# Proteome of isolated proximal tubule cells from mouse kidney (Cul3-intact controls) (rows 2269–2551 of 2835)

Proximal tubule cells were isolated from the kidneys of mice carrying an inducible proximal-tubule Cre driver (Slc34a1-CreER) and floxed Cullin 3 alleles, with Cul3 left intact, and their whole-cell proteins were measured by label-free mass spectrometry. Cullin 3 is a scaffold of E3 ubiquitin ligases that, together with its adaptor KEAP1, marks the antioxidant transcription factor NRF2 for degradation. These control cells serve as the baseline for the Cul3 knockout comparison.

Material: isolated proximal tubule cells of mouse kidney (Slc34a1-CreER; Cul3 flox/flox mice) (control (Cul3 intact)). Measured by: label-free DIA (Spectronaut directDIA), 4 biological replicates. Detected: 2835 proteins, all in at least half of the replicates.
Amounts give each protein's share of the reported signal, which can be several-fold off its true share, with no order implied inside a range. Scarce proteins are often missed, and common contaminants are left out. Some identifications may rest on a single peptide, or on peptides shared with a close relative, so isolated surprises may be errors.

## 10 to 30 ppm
symbol	protein_name
Abcd4	Lysosomal cobalamin transporter ABCD4
Abce1	ATP-binding cassette sub-family E member 1
Abcf1	ATP-binding cassette sub-family F member 1
Acnat2	Acyl-coenzyme A amino acid N-acyltransferase 2
Actn1	Alpha-actinin-1
Adck5	Uncharacterized aarF domain-containing protein kinase 5
Adrm1	Proteasomal ubiquitin receptor ADRM1
Akap1	A-kinase anchor protein 1, mitochondrial
Akap9	A-kinase anchor protein 9
Ano6	Anoctamin-6
Anxa1	Annexin A1
Ap1g1	AP-1 complex subunit gamma-1
Api5	Apoptosis inhibitor 5
Apoe	Apolipoprotein E
Arhgap24	Rho GTPase-activating protein 24
Arhgef6	Rho guanine nucleotide exchange factor 6
Arl8a	ADP-ribosylation factor-like protein 8A
Arvcf	Splicing regulator ARVCF
Asph	Aspartyl/asparaginyl beta-hydroxylase
Atic	Bifunctional purine biosynthesis protein ATIC
Atl3	Atlastin-3
Atp13a1	Endoplasmic reticulum transmembrane helix translocase
Atp7a	Copper-transporting ATPase 1
Bag2	BAG family molecular chaperone regulator 2
Brix1	Ribosome biogenesis protein BRX1 homolog
Brk1	Protein BRICK1
Bud31	Protein BUD31 homolog
C1rb/C1ra	Complement C1r-B subcomponent
Cald1	Caldesmon 1
Cavin2	Caveolae-associated protein 2
Cbs	Cystathionine beta-synthase
Ccdc51	Mitochondrial potassium channel
Cd151	CD151 antigen
Cdk5	Cyclin-dependent kinase 5
Ceacam2	Cell adhesion molecule CEACAM2
Celf1	CUGBP Elav-like family member 1
Cfl2	Cofilin-2
Clcc1	Chloride channel CLIC-like protein 1
Cmc2	COX assembly mitochondrial protein 2 homolog
Commd10	COMM domain-containing protein 10
Commd2	COMM domain-containing protein 2
Comtd1	Catechol O-methyltransferase domain-containing protein 1
Copg1	Coatomer subunit gamma-1
Cops2	COP9 signalosome complex subunit 2
Coq8b	Atypical kinase COQ8B, mitochondrial
Csnk1g3	Casein kinase I isoform gamma-3
Cul4b	Cullin-4B
Cuta	Protein CutA
Cutc	Copper homeostasis protein cutC homolog
Cxadr	Coxsackievirus and adenovirus receptor homolog
Cyp2a5	Cytochrome P450 2A5
Cyp2c23	Cytochrome P450 2C44
Dag1	Dystroglycan 1
Dcaf8	DDB1- and CUL4-associated factor 8
Ddah2	Putative hydrolase DDAH2
Ddx21	Nucleolar RNA helicase 2
Defa20	Alpha-defensin 20
Denr	Density-regulated protein
Dhx30	ATP-dependent RNA helicase DHX30
Dnaja1	DnaJ homolog subfamily A member 1
Dnajc19	Mitochondrial import inner membrane translocase subunit TIM14
Dnajc28	DnaJ homolog subfamily C member 28
Dock1	Dedicator of cytokinesis protein 1
Dtnb	Dystrobrevin beta
Dynlt1	Dynein light chain Tctex-type 1
Eef1a2	Elongation factor 1-alpha 2
Egfr	Epidermal growth factor receptor
Ehd3	EH domain-containing protein 3
Eif2a	Eukaryotic translation initiation factor 2A
Eif3g	Eukaryotic translation initiation factor 3 subunit G
Eif3h	Eukaryotic translation initiation factor 3 subunit H
Eif3m	Eukaryotic translation initiation factor 3 subunit M
Eif4a2	Eukaryotic initiation factor 4A-II
Eif4g1	Eukaryotic translation initiation factor 4 gamma 1
Eif4g2	Eukaryotic translation initiation factor 4 gamma 2
Emc3	ER membrane protein complex subunit 3
Eps15l1	Epidermal growth factor receptor substrate 15-like 1
Erbin	Erbin
Exoc5	Exocyst complex component 5
Exoc7	Exocyst complex component 7
Faah	Fatty-acid amide hydrolase 1
FAM120A	Constitutive coactivator of PPAR-gamma-like protein 1
Farp2	FERM, ARHGEF and pleckstrin domain-containing protein 2
Farsa	Phenylalanine--tRNA ligase alpha subunit
Fasn	Fatty acid synthase
Fbxo22	F-box only protein 22
Fcho2	F-BAR domain only protein 2
Fubp1	Far upstream element-binding protein 1
Fxr1	RNA-binding protein FXR1
Galnt3	Polypeptide N-acetylgalactosaminyltransferase 3
Gart	Trifunctional purine biosynthetic protein adenosine-3
Gfus	GDP-L-fucose synthase
Ggact	Gamma-glutamylaminecyclotransferase
Ggct	Gamma-glutamylcyclotransferase
Gimap4	GTPase IMAP family member 4
Golga2	Golgin subfamily A member 2
Golga7	Golgin subfamily A member 7
Gpc4	Glypican-4
Gsk3b	Glycogen synthase kinase-3 beta
Gspt1	Eukaryotic peptide chain release factor GTP-binding subunit ERF3A
H2ac21	Histone H2A type 2-B
Hdac1	Histone deacetylase 1
Hdac6	Protein deacetylase HDAC6
Hdlbp	Vigilin
Hmox1	Heme oxygenase 1
Hnf4a	Hepatocyte nuclear factor 4-alpha
Hnrnpll	Heterogeneous nuclear ribonucleoprotein L-like
Hnrnpr	Heterogeneous nuclear ribonucleoprotein R
Hpca	Neuron-specific calcium-binding protein hippocalcin
Hpn	Serine protease hepsin
Igkc	Immunoglobulin kappa constant
Ilvbl	2-hydroxyacyl-CoA lyase 2
Impdh2	Inosine-5'-monophosphate dehydrogenase 2
Inpp5f	Phosphatidylinositide phosphatase SAC2
Isca1	Iron-sulfur cluster assembly 1 homolog, mitochondrial
Itgb8	Integrin beta-8
Jagn1	Protein jagunal homolog 1
Jup	Junction plakoglobin
Kars1	Lysine--tRNA ligase
Lad1	Ladinin-1
Lars1	Leucine--tRNA ligase, cytoplasmic
Lcn2	Neutrophil gelatinase-associated lipocalin
Lims2	LIM and senescent cell antigen-like-containing domain protein 2
Lman2l	VIP36-like protein
Lmo7	LIM domain only 7
Lsm8	U6 snRNA-associated Sm-like protein LSm8
Luc7l3	Luc7-like protein 3
Lyn	Tyrosine-protein kinase Lyn
Lyz1	Lysozyme C-1
Man2a1	Alpha-mannosidase 2
Maob	Amine oxidase [flavin-containing] B
Mapk3	Mitogen-activated protein kinase 3
Mapre1	Microtubule-associated protein RP/EB family member 1
Mark2	Serine/threonine-protein kinase MARK2
Mettl15	12S rRNA N(4)-cytidine methyltransferase METTL15
Mfhas1	Malignant fibrous histiocytoma-amplified sequence 1 homolog
MGI:1924672	Glutaredoxin-like protein C5orf63 homolog
Mgst1	Microsomal glutathione S-transferase 1
Mindy1	Ubiquitin carboxyl-terminal hydrolase MINDY-1
Mrpl30	Large ribosomal subunit protein uL30m
Mrpl40	Large ribosomal subunit protein mL40
Mrpl52	Large ribosomal subunit protein mL52
Mrpl54	Large ribosomal subunit protein mL54
Mrpl57	Large ribosomal subunit protein mL63
Mrps12	Small ribosomal subunit protein uS12m
Mtfr1l	Mitochondrial fission regulator 1-like
Mthfs	5-formyltetrahydrofolate cyclo-ligase
Mttp	Microsomal triglyceride transfer protein large subunit
Mycbp	c-Myc-binding protein
Myl9	Myosin regulatory light polypeptide 9
Myo1a	Unconventional myosin-Ia
Nfia	Nuclear factor 1 A-type
Nherf4	Na(+)/H(+) exchange regulatory cofactor NHE-RF4
Nmnat1	Nicotinamide/nicotinic acid mononucleotide adenylyltransferase 1
Noa1	Nitric oxide-associated protein 1
Nolc1	Nucleolar and coiled-body phosphoprotein 1
Notch2	Neurogenic locus notch homolog protein 2
Nqo2	Ribosyldihydronicotinamide dehydrogenase [quinone]
Nucb2	Nucleobindin-2
Nudc	Nuclear migration protein nudC
Nup155	Nuclear pore complex protein Nup155
Obp1b	Odorant-binding protein 1b
P33monox	Putative monooxygenase p33MONOX
Pcyt1a	Choline-phosphate cytidylyltransferase A
Pdp1	[Pyruvate dehydrogenase [acetyl-transferring]]-phosphatase 1, mitochondrial
Pef1	Peflin
Pelo	Protein pelota homolog
Pfkl	ATP-dependent 6-phosphofructokinase, liver type
Pfkp	ATP-dependent 6-phosphofructokinase, platelet type
Phldb2	Pleckstrin homology-like domain family B member 2
Pi4k2a	Phosphatidylinositol 4-kinase type 2-alpha
Pin4	Peptidyl-prolyl cis-trans isomerase NIMA-interacting 4
Pitpna	Phosphatidylinositol transfer protein alpha isoform
Plaa	Phospholipase A-2-activating protein
Pnn	Pinin
Pnpla6	Patatin-like phospholipase domain-containing protein 6
Ppbp	SCY domain-containing protein
Ppid	Peptidyl-prolyl cis-trans isomerase D
Ppm1a	Protein phosphatase 1A
Ppp2r2a/Ppp2r2d	Serine/threonine-protein phosphatase 2A 55 kDa regulatory subunit B alpha isoform
Prpf6	Pre-mRNA-processing factor 6
Prpsap1	Phosphoribosyl pyrophosphate synthase-associated protein 1
Prpsap2	Phosphoribosyl pyrophosphate synthase-associated protein 2
Prxl2b	Prostamide/prostaglandin F synthase
Psma2	Proteasome subunit alpha type-2
Psmd9	26S proteasome non-ATPase regulatory subunit 9
Psme3	Proteasome activator complex subunit 3
Ptcd1	Pentatricopeptide repeat-containing protein 1, mitochondrial
Ptpra	Receptor-type tyrosine-protein phosphatase alpha
Ptprd	Receptor-type tyrosine-protein phosphatase delta
Pus1	Pseudouridylate synthase 1 homolog
Pvalb	Parvalbumin alpha
Pycr3	Pyrroline-5-carboxylate reductase 3
Pygl	Glycogen phosphorylase, liver form
Pym1	Partner of Y14 and mago
Rab34	Ras-related protein Rab-34
Ranbp2	E3 SUMO-protein ligase RanBP2
Rangap1	Ran GTPase-activating protein 1
Rarres2	Retinoic acid receptor responder protein 2
Rbpms	RNA-binding protein with multiple splicing
Rdh19	Retinol dehydrogenase 19
Renbp	N-acylglucosamine 2-epimerase
Rer1	Protein RER1
Rexo2	Oligoribonuclease, mitochondrial
Rnase4	Ribonuclease 4
Rsl1d1	Ribosomal L1 domain-containing protein 1
Rtel1	Regulator of telomere elongation helicase 1
Rufy1	RUN and FYVE domain-containing protein 1
S100a1	Protein S100-A1
S100a9	Protein S100-A9
Samhd1	Deoxynucleoside triphosphate triphosphohydrolase SAMHD1
Sar1a	Small COPII coat GTPase SAR1A
Sars2	Serine--tRNA ligase, mitochondrial
Sbspon	Somatomedin-B and thrombospondin type-1 domain-containing protein
Scrn2	Secernin-2
Sdf2	Stromal cell-derived factor 2
Sdhd	Succinate dehydrogenase [ubiquinone] cytochrome b small subunit, mitochondrial
Selenop	Selenoprotein P
Selenot	Thioredoxin reductase-like selenoprotein T
Serpinf1	Pigment epithelium-derived factor
Sf1	Splicing factor 1
Sft2d2	Vesicle transport protein SFT2B
Sh3bgrl	Adapter Sh3bgrl
Slc10a2	Ileal sodium/bile acid cotransporter
Slc12a3	Solute carrier family 12 member 3
Slc12a6	Solute carrier family 12 member 6
Slc15a2	Solute carrier family 15 member 2
Slc22a4	Solute carrier family 22 member 4
Slc26a6	Solute carrier family 26 member 6
Slc30a1	Proton-coupled zinc antiporter SLC30A1
Slc34a1	Sodium-dependent phosphate transport protein 2A
Slc5a8	Sodium-coupled monocarboxylate transporter 1
Slc6a13	Sodium- and chloride-dependent GABA transporter 2
Slc7a8	Large neutral amino acids transporter small subunit 2
Smc1a	Structural maintenance of chromosomes protein 1A
Smim24	Small integral membrane protein 24
Snap29	Synaptosomal-associated protein 29
Snrnp200	U5 small nuclear ribonucleoprotein 200 kDa helicase
Snrpa1	U2 small nuclear ribonucleoprotein A'
Snx18	Sorting nexin-18
Snx4	Sorting nexin-4
Snx7	Sorting nexin-7
Sptlc2	Serine palmitoyltransferase 2
Srp14	Signal recognition particle 14 kDa protein
Srrm1	Serine/arginine repetitive matrix protein 1
Stard5	StAR-related lipid transfer protein 5
Stt3b	Dolichyl-diphosphooligosaccharide--protein glycosyltransferase subunit STT3B
Stx16	Syntaxin-16
Sult1c1	Sulfotransferase 1C1
Syne2	Nesprin-2
Tbc1d10a	TBC1 domain family member 10A
Tbl2	Transducin beta-like protein 2
TCAIM	T-cell activation inhibitor, mitochondrial
Tet2	Methylcytosine dioxygenase TET2
Thnsl1	Threonine synthase-like 1
Tmem176b	Transmembrane protein 176B
Tnpo1	Transportin-1
Tpd52l2	Tumor protein D54
Tpk1	Thiamine pyrophosphokinase 1
Trmt11	tRNA (guanine(10)-N(2))-methyltransferase TRMT11
Trnt1	CCA tRNA nucleotidyltransferase 1, mitochondrial
Ttc7b	Tetratricopeptide repeat protein 7B
Txnrd1	Thioredoxin reductase 1, cytoplasmic
Ube2v2	Ubiquitin-conjugating enzyme E2 variant 2
Ubxn4	UBX domain-containing protein 4
Ufc1	Ubiquitin-fold modifier-conjugating enzyme 1
Ufsp2	Ufm1-specific protease 2
Usp14	Ubiquitin carboxyl-terminal hydrolase 14
Usp2	Ubiquitin carboxyl-terminal hydrolase 2
Usp30	Ubiquitin carboxyl-terminal hydrolase 30
Usp7	Ubiquitin carboxyl-terminal hydrolase 7
Utp3	Something about silencing protein 10
Vps28	Vacuolar protein sorting-associated protein 28 homolog
Vps35l	VPS35 endosomal protein-sorting factor-like
Vps45	Vacuolar protein sorting-associated protein 45
Vps4b/Vps4a	Vacuolar protein sorting-associated protein 4B
Wars1	Tryptophan--tRNA ligase, cytoplasmic
Washc3	WASH complex subunit 3
Wbp2	WW domain-binding protein 2
Wdfy1	WD repeat and FYVE domain-containing protein 1
Yars1	Tyrosine--tRNA ligase, cytoplasmic
Zc3h18	Zinc finger CCCH domain-containing protein 18
Zcchc4	rRNA N(6)-adenosine-methyltransferase ZCCHC4